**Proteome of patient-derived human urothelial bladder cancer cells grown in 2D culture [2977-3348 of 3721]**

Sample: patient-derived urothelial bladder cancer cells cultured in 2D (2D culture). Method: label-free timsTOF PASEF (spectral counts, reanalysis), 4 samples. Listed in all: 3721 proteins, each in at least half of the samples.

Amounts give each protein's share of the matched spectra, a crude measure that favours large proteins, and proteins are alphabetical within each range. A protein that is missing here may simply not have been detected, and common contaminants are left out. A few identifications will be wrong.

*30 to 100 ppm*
- ABHD16A
- ABI1
- ACAP1
- ACSS2
- ACTR10
- AHCYL1
- AKAP8L
- AKT1S1
- ALG9
- ANAPC4
- ANK3
- ANO10
- APPL1
- ARIH2
- ARK2N
- ARMC1
- ASAP2
- ASCC1
- ASCC2
- ATG9A
- ATL1
- ATP5IF1
- ATP6V1D
- ATP9A
- ATRN
- BABAM1
- BABAM2
- BAIAP2
- BCAM
- BCAR1
- BCR
- BDH1
- BET1
- BTAF1
- BUD31
- CAP2
- CARS2
- CCDC97
- CCNB1
- CCZ1B
- CD276
- CD47
- CDC23
- CDC26
- CFAP20
- CHD2
- CHMP1A
- CIAO2A
- CNOT2
- CNPY3
- COG1
- COG2
- COL17A1
- COL7A1
- COMMD2
- COQ3
- COX15
- COX6A1
- CREG1
- CTSL
- CUSTOS
- CWF19L1
- CXorf38
- CYBA
- CYBC1
- CYSRT1
- DCTN4
- DDR1
- DDX10
- DDX41
- DDX51
- DGAT1
- DGKA
- DHRS2
- DHX29
- DHX37
- DHX8
- DIDO1
- DIS3L2
- DNAJB2
- DPY30
- DR1
- DRG2
- DST
- DUS2
- DUSP12
- EEFSEC
- EIF4EBP1
- EIF4G3
- ELOVL1
- ENO3
- ENOSF1
- ENY2
- EP300
- EPS15L1
- EPS8
- ERG28
- ETFDH
- EXOC5
- EXOC6B
- EXOSC4
- F3
- FAM114A2
- FANCI
- FKBP7
- FLOT2
- FLRT3
- FNDC3B
- FNTA
- FRK
- GABPA
- GAK
- GAR1
- GCLM
- GEMIN6
- GLG1
- GLYR1
- GNG5
- GOLGA7
- GOLM1
- GOLM2
- GPR107
- GPRC5A
- GPT2
- GSDMD
- GSK3B
- GSTT1
- GTF2B
- GTPBP10
- GUSB
- GXYLT1
- H2AC21
- H2AZ1
- HARS2
- HAX1
- HDDC2
- HEATR3
- HECTD1
- HINT3
- HMCES
- HMGA2
- HS2ST1
- HSD17B7
- HTT
- IGFBP3
- ILK
- INTS3
- INTS7
- ISCA2
- ISYNA1
- ITPR2
- KCT2
- KEAP1
- KIAA0319L
- KIFC1
- KNOP1
- LACTB
- LARP7
- LDLR
- LGALS9
- LIG1
- LRRC1
- LRRC8C
- LTV1
- M6PR
- MAEA
- MAOB
- MAPK8
- MAPRE3
- MARCHF5
- MARS2
- MBD2
- MCU
- MDN1
- MECP2
- MED18
- MED23
- MEPCE
- METTL1
- MGME1
- MIPEP
- MLF2
- MLST8
- MOCOS
- MOCS3
- MPC2
- MRPL17
- MRPL55
- MRPS17
- MRPS18B
- MRPS28
- MRPS30
- MRPS5
- MRPS6
- MT-CO2
- MTFP1
- MTIF2
- MTMR1
- NAA30
- NAGA
- NDUFA6
- NDUFAF2
- NDUFAF3
- NDUFS4
- NECAP2
- NEDD1
- NELFCD
- NFKB1
- NIPBL
- NMNAT1
- NOL7
- NOP10
- NOP14
- NSA2
- NT5C
- NUBP2
- NUP58
- NXN
- OSTF1
- OXA1L
- PANK4
- PARD3
- PARN
- PAXX
- PBK
- PDCD2L
- PEX19
- PEX3
- PFKFB3
- PHAX
- PHF6
- PIN1
- PIN4
- PITHD1
- PKP2
- PLBD2
- PLCD3
- PLEKHA2
- PMVK
- PNPLA2
- POGZ
- POLA1
- POLD1
- POLD2
- POLR1D
- POLR1E
- POLR1G
- POLR2I
- POP4
- PPA2
- PPP1R11
- PPP3R1
- PRCC
- PRCP
- PRRC2A
- PTGES3
- PTPN6
- PTPRA
- RAB11FIP5
- RAB13
- RAB24
- RAB4A
- RABL3
- RAF1
- RALGAPB
- RAP1GDS1
- RBM12B
- RBM34
- RCE1
- REXO2
- RGS10
- RHOF
- RIDA
- RIOK2
- RIOX2
- RPEL1/RPE
- RPF1
- RPP38
- RPRD2
- RPS19BP1
- RPS23
- RTCA
- S100A12
- SAA1
- SAFB2
- SAMD4A
- SDAD1
- SEC24B
- SELENOO
- SHC1
- SHPK
- SIL1
- SLAIN2
- SLC16A1
- SLC27A3
- SLC29A1
- SLC35B2
- SLC38A2
- SLC38A5
- SLC4A7
- SMARCD1
- SMPDL3B
- SNF8
- SNRNP27
- SOWAHC
- SP100
- SPART
- SPECC1
- SPRYD7
- STAG1
- STAU2
- STK24
- STRBP
- STX3
- STX8
- SUN2
- SURF1
- SWAP70
- SYNPO
- TAB1
- TAOK1
- TAX1BP3
- TBC1D17
- TCAF2
- TFB2M
- TFIP11
- TIMM8B
- TIMMDC1
- TLE3
- TMBIM1
- TMEM14C
- TMEM192
- TMEM201
- TMEM256
- TMEM38B
- TMEM41A
- TMX4
- TOMM5
- TRADD
- TRIM21
- TRIM5
- TRMT1
- TTI2
- TUBB2A
- TUSC2
- TXNDC17
- UBE2E1
- UBE2Q1
- UBE2S
- UBFD1
- UBL4A
- UFD1
- UNC119B
- UQCC3
- UTRN
- UXT
- VCPIP1
- VPS33B
- VPS4A
- WASF2
- WDR4
- WDR46
- WDR6
- XPC
- XRCC4
- YIPF4
- YTHDF3
- ZC3H4
- ZC3HC1
- ZGPAT
- ZNF766
- ZRANB2